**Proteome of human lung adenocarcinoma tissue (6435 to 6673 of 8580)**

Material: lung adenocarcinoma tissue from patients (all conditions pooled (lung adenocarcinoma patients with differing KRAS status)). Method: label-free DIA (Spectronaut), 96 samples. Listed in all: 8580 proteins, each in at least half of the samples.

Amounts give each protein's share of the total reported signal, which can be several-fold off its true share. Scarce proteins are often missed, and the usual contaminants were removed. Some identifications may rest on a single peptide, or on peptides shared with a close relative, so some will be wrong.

6435. RNF11 (RING finger protein 11) [Q9Y3C5] [10 ppm, detected in 78 of 96]
6436. GRAP (GRB2-related adapter protein) [Q13588] [10 ppm, detected in 81 of 96]
6437. TMEM222 (Transmembrane protein 222) [Q9H0R3] [10 ppm, detected in 93 of 96]
6438. RIOX2 (Ribosomal oxygenase 2) [Q8IUF8] [10 ppm, detected in 81 of 96]
6439. IDNK (Probable gluconokinase) [Q5T6J7] [10 ppm, detected in 92 of 96]
6440. PTPN3 (Tyrosine-protein phosphatase non-receptor type 3) [P26045] [10 ppm, detected in 87 of 96]
6441. LYAR (Cell growth-regulating nucleolar protein) [Q9NX58] [10 ppm, detected in 92 of 96]
6442. PSTPIP1 (Proline-serine-threonine phosphatase-interacting protein 1) [O43586] [9.9 ppm, detected in 90 of 96]
6443. TCN1 (Transcobalamin-1) [P20061] [9.9 ppm, detected in 65 of 96]
6444. ZFAND6 (AN1-type zinc finger protein 6) [Q6FIF0] [9.9 ppm, detected in 89 of 96]
6445. ZNF512B (Zinc finger protein 512B) [Q96KM6] [9.9 ppm, detected in 89 of 96]
6446. TRIM16 (Tripartite motif-containing protein 16) [O95361] [9.9 ppm, detected in 83 of 96]
6447. SEC14L2 (SEC14-like protein 2) [O76054] [9.9 ppm, detected in 90 of 96]
6448. ULK3 (Serine/threonine-protein kinase ULK3) [Q6PHR2] [9.9 ppm]
6449. RNF167 (E3 ubiquitin-protein ligase RNF167) [Q9H6Y7] [9.9 ppm, detected in 91 of 96]
6450. TERF2 (Telomeric repeat-binding factor 2) [Q15554] [9.9 ppm]
6451. DENND11 (DENN domain-containing protein 11) [A4D1U4] [9.9 ppm, detected in 91 of 96]
6452. PIK3CB (Phosphatidylinositol 4,5-bisphosphate 3-kinase catalytic subunit beta isoform) [P42338] [9.9 ppm, detected in 95 of 96]
6453. SPI1 (Transcription factor PU.1) [P17947] [9.9 ppm, detected in 67 of 96]
6454. SLC39A7 (Zinc transporter SLC39A7) [Q92504] [9.9 ppm, detected in 95 of 96]
6455. LACC1 (Purine nucleoside phosphorylase LACC1) [Q8IV20] [9.9 ppm, detected in 85 of 96]
6456. METTL17 (Ribosome assembly protein METTL17, mitochondrial) [Q9H7H0] [9.9 ppm, detected in 67 of 96]
6457. GTF2E1 (General transcription factor IIE subunit 1) [P29083] [9.9 ppm]
6458. SOS1 (Son of sevenless homolog 1) [Q07889] [9.9 ppm, detected in 94 of 96]
6459. CDK16 (Cyclin-dependent kinase 16) [Q00536] [9.9 ppm, detected in 92 of 96]
6460. MPP7 (MAGUK p55 subfamily member 7) [Q5T2T1] [9.9 ppm, detected in 89 of 96]
6461. TPST2 (Protein-tyrosine sulfotransferase 2) [O60704] [9.9 ppm, detected in 91 of 96]
6462. ABHD4 ((Lyso)-N-acylphosphatidylethanolamine lipase) [Q8TB40] [9.9 ppm, detected in 91 of 96]
6463. MMP11 (Stromelysin-3) [P24347] [9.9 ppm, detected in 56 of 96]
6464. CEP97 (Centrosomal protein of 97 kDa) [Q8IW35] [9.9 ppm, detected in 81 of 96]
6465. MAU2 (MAU2 chromatid cohesion factor homolog) [Q9Y6X3] [9.9 ppm, detected in 92 of 96]
6466. LARP4 (La-related protein 4) [Q71RC2] [9.9 ppm, detected in 95 of 96]
6467. PLXNA4 (Plexin-A4) [Q9HCM2] [9.9 ppm, detected in 88 of 96]
6468. INTS9 (Integrator complex subunit 9) [Q9NV88] [9.9 ppm, detected in 94 of 96]
6469. VARS2 (Valine--tRNA ligase, mitochondrial) [Q5ST30] [9.9 ppm, detected in 95 of 96]
6470. PRRC2B (Protein PRRC2B) [Q5JSZ5] [9.9 ppm, detected in 91 of 96]
6471. EP300 (Histone acetyltransferase p300) [Q09472] [9.9 ppm, detected in 95 of 96]
6472. RAB42 (Ras-related protein Rab-42) [Q8N4Z0] [9.8 ppm, detected in 72 of 96]
6473. TNIK (TRAF2 and NCK-interacting protein kinase) [Q9UKE5] [9.8 ppm, detected in 91 of 96]
6474. CENPB (Major centromere autoantigen B) [P07199] [9.8 ppm, detected in 95 of 96]
6475. NDUFC1 (NADH dehydrogenase [ubiquinone] 1 subunit C1, mitochondrial) [O43677] [9.8 ppm, detected in 90 of 96]
6476. NUDT4B (Diphosphoinositol polyphosphate phosphohydrolase NUDT4B) [A0A024RBG1] [9.8 ppm, detected in 60 of 96]
6477. PRKD1 (Serine/threonine-protein kinase D1) [Q15139] [9.8 ppm, detected in 92 of 96]
6478. PARG (Poly(ADP-ribose) glycohydrolase) [Q86W56] [9.8 ppm, detected in 95 of 96]
6479. NSMCE1 (Non-structural maintenance of chromosomes element 1 homolog) [Q8WV22] [9.8 ppm, detected in 73 of 96]
6480. TMEM59 (Transmembrane protein 59) [Q9BXS4] [9.8 ppm, detected in 76 of 96]
6481. WWTR1 (WW domain-containing transcription regulator protein 1) [Q9GZV5] [9.8 ppm, detected in 74 of 96]
6482. UTP15 (U3 small nucleolar RNA-associated protein 15 homolog) [Q8TED0] [9.8 ppm, detected in 94 of 96]
6483. PLD1 (Phospholipase D1) [Q13393] [9.8 ppm, detected in 92 of 96]
6484. DNAJC5 (DnaJ homolog subfamily C member 5) [Q9H3Z4] [9.8 ppm]
6485. PPP1R2 (Protein phosphatase inhibitor 2) [P41236] [9.8 ppm]
6486. CD33 (Myeloid cell surface antigen CD33) [P20138] [9.8 ppm, detected in 90 of 96]
6487. PAM16 (Mitochondrial import inner membrane translocase subunit TIM16) [Q9Y3D7] [9.8 ppm, detected in 95 of 96]
6488. LILRB1 (Leukocyte immunoglobulin-like receptor subfamily B member 1) [Q8NHL6] [9.8 ppm, detected in 94 of 96]
6489. C9orf78 (Splicing factor C9orf78) [Q9NZ63] [9.8 ppm, detected in 92 of 96]
6490. NEDD4 (E3 ubiquitin-protein ligase NEDD4) [P46934] [9.8 ppm, detected in 95 of 96]
6491. FBXO45 (F-box/SPRY domain-containing protein 1) [P0C2W1] [9.8 ppm, detected in 93 of 96]
6492. MRM2 (rRNA methyltransferase 2, mitochondrial) [Q9UI43] [9.8 ppm, detected in 75 of 96]
6493. ARHGAP6 (Rho GTPase-activating protein 6) [O43182] [9.8 ppm, detected in 80 of 96]
6494. FBLN7 (Fibulin-7) [Q53RD9] [9.8 ppm, detected in 64 of 96]
6495. TBC1D10B (TBC1 domain family member 10B) [Q4KMP7] [9.8 ppm]
6496. ZBTB7A (Zinc finger and BTB domain-containing protein 7A) [O95365] [9.8 ppm, detected in 87 of 96]
6497. EIF4ENIF1 (Eukaryotic translation initiation factor 4E transporter) [Q9NRA8] [9.8 ppm, detected in 91 of 96]
6498. CARD16 (Caspase recruitment domain-containing protein 16) [Q5EG05] [9.8 ppm]
6499. DDX10 (Probable ATP-dependent RNA helicase DDX10) [Q13206] [9.7 ppm, detected in 63 of 96]
6500. UGGT2 (UDP-glucose:glycoprotein glucosyltransferase 2) [Q9NYU1] [9.7 ppm, detected in 88 of 96]
6501. SYS1 (Protein SYS1 homolog) [Q8N2H4] [9.7 ppm, detected in 73 of 96]
6502. SLC25A35 (Solute carrier family 25 member 35) [Q3KQZ1] [9.7 ppm, detected in 95 of 96]
6503. DOCK7 (Dedicator of cytokinesis protein 7) [Q96N67] [9.7 ppm]
6504. TBC1D1 (TBC1 domain family member 1) [Q86TI0] [9.7 ppm]
6505. GRIP1 (Glutamate receptor-interacting protein 1) [Q9Y3R0] [9.7 ppm, detected in 76 of 96]
6506. PUSL1 (tRNA pseudouridine synthase-like 1) [Q8N0Z8] [9.7 ppm, detected in 86 of 96]
6507. TOP3B (DNA topoisomerase 3-beta-1) [O95985] [9.7 ppm, detected in 95 of 96]
6508. SLC25A29 (Mitochondrial basic amino acids transporter) [Q8N8R3] [9.7 ppm, detected in 85 of 96]
6509. RTTN (Rotatin) [Q86VV8] [9.7 ppm, detected in 65 of 96]
6510. ZMYM3 (Zinc finger MYM-type protein 3) [Q14202] [9.7 ppm, detected in 93 of 96]
6511. SH3BP4 (SH3 domain-binding protein 4) [Q9P0V3] [9.7 ppm, detected in 94 of 96]
6512. GANC (Neutral alpha-glucosidase C) [Q8TET4] [9.7 ppm, detected in 93 of 96]
6513. LTBP3 (Latent-transforming growth factor beta-binding protein 3) [Q9NS15] [9.7 ppm, detected in 94 of 96]
6514. TOE1 (Target of EGR1 protein 1) [Q96GM8] [9.7 ppm, detected in 94 of 96]
6515. MYH16 (Putative uncharacterized protein MYH16) [Q9H6N6] [9.7 ppm, detected in 49 of 96]
6516. LENG9 (Leukocyte receptor cluster member 9) [Q96B70] [9.7 ppm, detected in 81 of 96]
6517. TMEM45B (Transmembrane protein 45B) [Q96B21] [9.7 ppm, detected in 64 of 96]
6518. FNBP4 (Formin-binding protein 4) [Q8N3X1] [9.6 ppm, detected in 91 of 96]
6519. MRPL52 (Large ribosomal subunit protein mL52) [Q86TS9] [9.6 ppm, detected in 81 of 96]
6520. SNCG (Gamma-synuclein) [O76070] [9.6 ppm, detected in 94 of 96]
6521. MMP2 (72 kDa type IV collagenase) [P08253] [9.6 ppm]
6522. TRIM27 (Zinc finger protein RFP) [P14373] [9.6 ppm, detected in 82 of 96]
6523. BICDL2 (BICD family-like cargo adapter 2) [A1A5D9] [9.6 ppm, detected in 82 of 96]
6524. FPR1 (fMet-Leu-Phe receptor) [P21462] [9.6 ppm, detected in 85 of 96]
6525. HGF (Hepatocyte growth factor) [P14210] [9.6 ppm, detected in 78 of 96]
6526. RBM38 (RNA-binding protein 38) [Q9H0Z9] [9.6 ppm, detected in 79 of 96]
6527. C6orf47 (Uncharacterized protein C6orf47) [O95873] [9.6 ppm, detected in 93 of 96]
6528. RNF141 (RING finger protein 141) [Q8WVD5] [9.6 ppm, detected in 62 of 96]
6529. GOLGB1 (Golgin subfamily B member 1) [Q14789] [9.6 ppm]
6530. CRB3 (Protein crumbs homolog 3) [Q9BUF7] [9.6 ppm, detected in 90 of 96]
6531. MALT1 (Mucosa-associated lymphoid tissue lymphoma translocation protein 1) [Q9UDY8] [9.6 ppm, detected in 91 of 96]
6532. SMG5 (Nonsense-mediated mRNA decay factor SMG5) [Q9UPR3] [9.6 ppm, detected in 87 of 96]
6533. CALB2 (Calretinin) [P22676] [9.6 ppm, detected in 90 of 96]
6534. TTC7B (Tetratricopeptide repeat protein 7B) [Q86TV6] [9.6 ppm, detected in 91 of 96]
6535. ATP11C (Phospholipid-transporting ATPase IG) [Q8NB49] [9.6 ppm, detected in 87 of 96]
6536. CMC4 (Cx9C motif-containing protein 4) [P56277] [9.6 ppm, detected in 95 of 96]
6537. KIF14 (Kinesin-like protein KIF14) [Q15058] [9.6 ppm, detected in 48 of 96]
6538. SIT1 (Signaling threshold-regulating transmembrane adapter 1) [Q9Y3P8] [9.6 ppm, detected in 90 of 96]
6539. RREB1 (Ras-responsive element-binding protein 1) [Q92766] [9.6 ppm, detected in 85 of 96]
6540. CD99L2 (CD99 antigen-like protein 2) [Q8TCZ2] [9.6 ppm]
6541. TBC1D20 (TBC1 domain family member 20) [Q96BZ9] [9.6 ppm, detected in 91 of 96]
6542. PUS3 (tRNA pseudouridine(38/39) synthase) [Q9BZE2] [9.6 ppm, detected in 62 of 96]
6543. IQSEC1 (IQ motif and SEC7 domain-containing protein 1) [Q6DN90] [9.6 ppm]
6544. MFSD6 (Major facilitator superfamily domain-containing protein 6) [Q6ZSS7] [9.6 ppm, detected in 88 of 96]
6545. CRYBG3 (Very large A-kinase anchor protein) [Q68DQ2] [9.6 ppm, detected in 91 of 96]
6546. GRK6 (G protein-coupled receptor kinase 6) [P43250] [9.6 ppm, detected in 93 of 96]
6547. ACTR5 (Actin-related protein 5) [Q9H9F9] [9.6 ppm]
6548. PATJ (InaD-like protein) [Q8NI35] [9.6 ppm, detected in 66 of 96]
6549. UBR2 (E3 ubiquitin-protein ligase UBR2) [Q8IWV8] [9.6 ppm, detected in 95 of 96]
6550. ADAP1 (Arf-GAP with dual PH domain-containing protein 1) [O75689] [9.6 ppm, detected in 92 of 96]
6551. DOCK4 (Dedicator of cytokinesis protein 4) [Q8N1I0] [9.5 ppm]
6552. TDRD3 (Tudor domain-containing protein 3) [Q9H7E2] [9.5 ppm, detected in 76 of 96]
6553. GPRC5C (G-protein coupled receptor family C group 5 member C) [Q9NQ84] [9.5 ppm, detected in 88 of 96]
6554. RASSF5 (Ras association domain-containing protein 5) [Q8WWW0] [9.5 ppm]
6555. UTP6 (U3 small nucleolar RNA-associated protein 6 homolog) [Q9NYH9] [9.5 ppm, detected in 84 of 96]
6556. TGS1 (Trimethylguanosine synthase) [Q96RS0] [9.5 ppm, detected in 74 of 96]
6557. TTC5 (Tetratricopeptide repeat protein 5) [Q8N0Z6] [9.5 ppm, detected in 93 of 96]
6558. CD101 (Immunoglobulin superfamily member 2) [Q93033] [9.5 ppm, detected in 75 of 96]
6559. AKAP8L (A-kinase anchor protein 8-like) [Q9ULX6] [9.5 ppm, detected in 94 of 96]
6560. CSNK1G1 (Casein kinase I isoform gamma-1) [Q9HCP0] [9.5 ppm, detected in 80 of 96]
6561. MS4A1 (B-lymphocyte antigen CD20) [P11836] [9.5 ppm, detected in 77 of 96]
6562. PLEKHO1 (Pleckstrin homology domain-containing family O member 1) [Q53GL0] [9.5 ppm, detected in 86 of 96]
6563. GALNT11 (Polypeptide N-acetylgalactosaminyltransferase 11) [Q8NCW6] [9.5 ppm, detected in 88 of 96]
6564. MEA1 (Male-enhanced antigen 1) [Q16626] [9.5 ppm, detected in 58 of 96]
6565. BTN3A2 (Butyrophilin subfamily 3 member A2) [P78410] [9.5 ppm, detected in 82 of 96]
6566. KTI12 (Protein KTI12 homolog) [Q96EK9] [9.5 ppm]
6567. ZHX2 (Zinc fingers and homeoboxes protein 2) [Q9Y6X8] [9.5 ppm, detected in 87 of 96]
6568. ABCC1 (Multidrug resistance-associated protein 1) [P33527] [9.5 ppm]
6569. BSPRY (B box and SPRY domain-containing protein) [Q5W0U4] [9.5 ppm]
6570. ZNF148 (Zinc finger protein 148) [Q9UQR1] [9.5 ppm, detected in 89 of 96]
6571. FMNL3 (Formin-like protein 3) [Q8IVF7] [9.5 ppm, detected in 90 of 96]
6572. PALS1 (Protein PALS1) [Q8N3R9] [9.5 ppm, detected in 86 of 96]
6573. SP110 (Sp110 nuclear body protein) [Q9HB58] [9.5 ppm, detected in 95 of 96]
6574. DHRSX (Polyprenol dehydrogenase) [Q8N5I4] [9.5 ppm, detected in 77 of 96]
6575. EFNA1 (Ephrin-A1) [P20827] [9.4 ppm, detected in 69 of 96]
6576. NLRC4 (NLR family CARD domain-containing protein 4) [Q9NPP4] [9.4 ppm, detected in 85 of 96]
6577. RFC1 (Replication factor C subunit 1) [P35251] [9.4 ppm]
6578. CETN3 (Centrin-3) [O15182] [9.4 ppm, detected in 88 of 96]
6579. UTP18 (U3 small nucleolar RNA-associated protein 18 homolog) [Q9Y5J1] [9.4 ppm]
6580. INSR (Insulin receptor) [P06213] [9.4 ppm]
6581. TCAF1 (TRPM8 channel-associated factor 1) [Q9Y4C2] [9.4 ppm]
6582. ERI1 (3'-5' exoribonuclease 1) [Q8IV48] [9.4 ppm, detected in 87 of 96]
6583. PBX1 (Pre-B-cell leukemia transcription factor 1) [P40424] [9.4 ppm, detected in 92 of 96]
6584. GGT7 (Glutathione hydrolase 7) [Q9UJ14] [9.4 ppm, detected in 93 of 96]
6585. TGFBR2 (TGF-beta receptor type-2) [P37173] [9.4 ppm, detected in 86 of 96]
6586. NFYA (Nuclear transcription factor Y subunit alpha) [P23511] [9.4 ppm, detected in 81 of 96]
6587. CUL7 (Cullin-7) [Q14999] [9.4 ppm, detected in 93 of 96]
6588. ARID2 (AT-rich interactive domain-containing protein 2) [Q68CP9] [9.4 ppm, detected in 94 of 96]
6589. CD300A (CMRF35-like molecule 8) [Q9UGN4] [9.4 ppm, detected in 92 of 96]
6590. CPN1 (Carboxypeptidase N catalytic chain) [P15169] [9.4 ppm, detected in 88 of 96]
6591. POLR3E (DNA-directed RNA polymerase III subunit RPC5) [Q9NVU0] [9.4 ppm, detected in 94 of 96]
6592. RRP7A (Ribosomal RNA-processing protein 7 homolog A) [Q9Y3A4] [9.3 ppm, detected in 87 of 96]
6593. TXLNG (Gamma-taxilin) [Q9NUQ3] [9.3 ppm, detected in 90 of 96]
6594. ZNF592 (Zinc finger protein 592) [Q92610] [9.3 ppm, detected in 81 of 96]
6595. RNASEL (2-5A-dependent ribonuclease) [Q05823] [9.3 ppm]
6596. SPRYD3 (SPRY domain-containing protein 3) [Q8NCJ5] [9.3 ppm, detected in 83 of 96]
6597. EDIL3 (EGF-like repeat and discoidin I-like domain-containing protein 3) [O43854] [9.3 ppm, detected in 68 of 96]
6598. SYF2 (Pre-mRNA-splicing factor SYF2) [O95926] [9.3 ppm, detected in 89 of 96]
6599. LTV1 (Protein LTV1 homolog) [Q96GA3] [9.3 ppm, detected in 88 of 96]
6600. MED8 (Mediator of RNA polymerase II transcription subunit 8) [Q96G25] [9.3 ppm, detected in 94 of 96]
6601. ARFGEF3 (Brefeldin A-inhibited guanine nucleotide-exchange protein 3) [Q5TH69] [9.3 ppm, detected in 91 of 96]
6602. GLMN (Glomulin) [Q92990] [9.3 ppm, detected in 94 of 96]
6603. MRM1 (rRNA methyltransferase 1, mitochondrial) [Q6IN84] [9.3 ppm, detected in 82 of 96]
6604. RHPN2 (Rhophilin-2) [Q8IUC4] [9.3 ppm, detected in 73 of 96]
6605. MMP24OS (Protein MMP24OS) [A0A0U1RRL7] [9.3 ppm, detected in 92 of 96]
6606. DAXX (Death domain-associated protein 6) [Q9UER7] [9.3 ppm, detected in 91 of 96]
6607. RAPGEF6 (Rap guanine nucleotide exchange factor 6) [Q8TEU7] [9.3 ppm, detected in 81 of 96]
6608. IFT74 (Intraflagellar transport protein 74 homolog) [Q96LB3] [9.3 ppm, detected in 82 of 96]
6609. TCEA3 (Transcription elongation factor A protein 3) [O75764] [9.3 ppm, detected in 83 of 96]
6610. HLCS (Biotin--protein ligase) [P50747] [9.3 ppm, detected in 89 of 96]
6611. SKAP1 (Src kinase-associated phosphoprotein 1) [Q86WV1] [9.3 ppm, detected in 94 of 96]
6612. WDR46 (WD repeat-containing protein 46) [O15213] [9.3 ppm, detected in 78 of 96]
6613. TGOLN2 (Trans-Golgi network integral membrane protein 2) [O43493] [9.3 ppm]
6614. SPOUT1 (28S rRNA (uridine-N(3))-methyltransferase) [Q5T280] [9.3 ppm, detected in 84 of 96]
6615. FZD1 (Frizzled-1) [Q9UP38] [9.3 ppm, detected in 93 of 96]
6616. ARHGEF37 (Rho guanine nucleotide exchange factor 37) [A1IGU5] [9.3 ppm, detected in 83 of 96]
6617. RANBP6 (Ran-binding protein 6) [O60518] [9.3 ppm, detected in 93 of 96]
6618. ATXN1L (Ataxin-1-like) [P0C7T5] [9.2 ppm, detected in 92 of 96]
6619. THAP4 (Peroxynitrite isomerase THAP4) [Q8WY91] [9.2 ppm, detected in 82 of 96]
6620. PHC3 (Polyhomeotic-like protein 3) [Q8NDX5] [9.2 ppm, detected in 91 of 96]
6621. NOS1AP (Carboxyl-terminal PDZ ligand of neuronal nitric oxide synthase protein) [O75052] [9.2 ppm, detected in 60 of 96]
6622. TXNDC15 (Thioredoxin domain-containing protein 15) [Q96J42] [9.2 ppm, detected in 92 of 96]
6623. MB (Myoglobin) [P02144] [9.2 ppm, detected in 86 of 96]
6624. NDC1 (Nucleoporin NDC1) [Q9BTX1] [9.2 ppm, detected in 91 of 96]
6625. WAPL (Wings apart-like protein homolog) [Q7Z5K2] [9.2 ppm, detected in 93 of 96]
6626. DENND1A (DENN domain-containing protein 1A) [Q8TEH3] [9.2 ppm, detected in 87 of 96]
6627. HPS5 (BLOC-2 complex member HPS5) [Q9UPZ3] [9.2 ppm, detected in 91 of 96]
6628. MAPK12 (Mitogen-activated protein kinase 12) [P53778] [9.2 ppm, detected in 92 of 96]
6629. TRAPPC6A (Trafficking protein particle complex subunit 6A) [O75865] [9.2 ppm, detected in 86 of 96]
6630. NEDD1 (Protein NEDD1) [Q8NHV4] [9.2 ppm]
6631. R3HCC1 (R3H and coiled-coil domain-containing protein 1) [Q9Y3T6] [9.2 ppm, detected in 88 of 96]
6632. RHOF (Rho-related GTP-binding protein RhoF) [Q9HBH0] [9.2 ppm]
6633. TFF3 (Trefoil factor 3) [Q07654] [9.2 ppm, detected in 62 of 96]
6634. GALNT6 (Polypeptide N-acetylgalactosaminyltransferase 6) [Q8NCL4] [9.2 ppm, detected in 71 of 96]
6635. ATL1 (Atlastin-1) [Q8WXF7] [9.1 ppm]
6636. SQLE (Squalene monooxygenase) [Q14534] [9.1 ppm, detected in 94 of 96]
6637. UBE2O ((E3-independent) E2 ubiquitin-conjugating enzyme) [Q9C0C9] [9.1 ppm]
6638. HYPK (Huntingtin-interacting protein K) [Q9NX55] [9.1 ppm, detected in 93 of 96]
6639. NOP14 (Nucleolar protein 14) [P78316] [9.1 ppm, detected in 86 of 96]
6640. CBLL1 (E3 ubiquitin-protein ligase Hakai) [Q75N03] [9.1 ppm, detected in 91 of 96]
6641. NAALADL2 (Inactive N-acetylated-alpha-linked acidic dipeptidase-like protein 2) [Q58DX5] [9.1 ppm, detected in 76 of 96]
6642. AP5B1 (AP-5 complex subunit beta-1) [Q2VPB7] [9.1 ppm, detected in 95 of 96]
6643. EFHC1 (EF-hand domain-containing protein 1) [Q5JVL4] [9.1 ppm, detected in 68 of 96]
6644. NOLC1 (Nucleolar and coiled-body phosphoprotein 1) [Q14978] [9.1 ppm]
6645. TNIP1 (TNFAIP3-interacting protein 1) [Q15025] [9.1 ppm, detected in 80 of 96]
6646. SLC25A15 (Mitochondrial ornithine transporter 1) [Q9Y619] [9.1 ppm, detected in 89 of 96]
6647. PGK2 (Phosphoglycerate kinase 2) [P07205] [9.1 ppm, detected in 78 of 96]
6648. MAPKAPK3 (MAP kinase-activated protein kinase 3) [Q16644] [9.1 ppm, detected in 95 of 96]
6649. SLC44A4 (Choline transporter-like protein 4) [Q53GD3] [9.1 ppm, detected in 79 of 96]
6650. SMC6 (Structural maintenance of chromosomes protein 6) [Q96SB8] [9.1 ppm, detected in 76 of 96]
6651. RALBP1 (RalA-binding protein 1) [Q15311] [9.1 ppm, detected in 92 of 96]
6652. IPO8 (Importin-8) [O15397] [9.1 ppm]
6653. RAB3IL1 (Guanine nucleotide exchange factor for Rab-3A) [Q8TBN0] [9.1 ppm, detected in 86 of 96]
6654. C2CD2L (Phospholipid transfer protein C2CD2L) [O14523] [9.1 ppm, detected in 94 of 96]
6655. INPP4B (Inositol polyphosphate 4-phosphatase type II) [O15327] [9.1 ppm, detected in 95 of 96]
6656. ACAD11 (Acyl-CoA dehydrogenase family member 11) [Q709F0] [9.1 ppm, detected in 69 of 96]
6657. MORF4L1 (Mortality factor 4-like protein 1) [Q9UBU8] [9.1 ppm]
6658. SPECC1L (Cytospin-A) [Q69YQ0] [9.1 ppm, detected in 88 of 96]
6659. BRAP (BRCA1-associated protein) [Q7Z569] [9 ppm, detected in 90 of 96]
6660. GABPB1 (GA-binding protein subunit beta-1) [Q06547] [9 ppm, detected in 95 of 96]
6661. GAS7 (Growth arrest-specific protein 7) [O60861] [9 ppm, detected in 92 of 96]
6662. DMXL1 (DmX-like protein 1) [Q9Y485] [9 ppm, detected in 95 of 96]
6663. MED11 (Mediator of RNA polymerase II transcription subunit 11) [Q9P086] [9 ppm, detected in 68 of 96]
6664. PRKRIP1 (PRKR-interacting protein 1) [Q9H875] [9 ppm, detected in 92 of 96]
6665. EMID1 (EMI domain-containing protein 1) [Q96A84] [9 ppm, detected in 62 of 96]
6666. MMP1 (Interstitial collagenase) [P03956] [9 ppm, detected in 58 of 96]
6667. SMARCAL1 (SWI/SNF-related matrix-associated actin-dependent regulator of chromatin subfamily A-like protein 1) [Q9NZC9] [9 ppm, detected in 90 of 96]
6668. UBL7 (Ubiquitin-like protein 7) [Q96S82] [9 ppm, detected in 95 of 96]
6669. CAAP1 (Caspase activity and apoptosis inhibitor 1) [Q9H8G2] [9 ppm, detected in 92 of 96]
6670. PABIR1 (PPP2R1A-PPP2R2A-interacting phosphatase regulator 1) [Q96E09] [9 ppm, detected in 86 of 96]
6671. MAD2L1 (Mitotic spindle assembly checkpoint protein MAD2A) [Q13257] [9 ppm, detected in 83 of 96]
6672. RAB7B (Ras-related protein Rab-7b) [Q96AH8] [9 ppm, detected in 85 of 96]
6673. NOTCH3 (Neurogenic locus notch homolog protein 3) [Q9UM47] [9 ppm, detected in 95 of 96]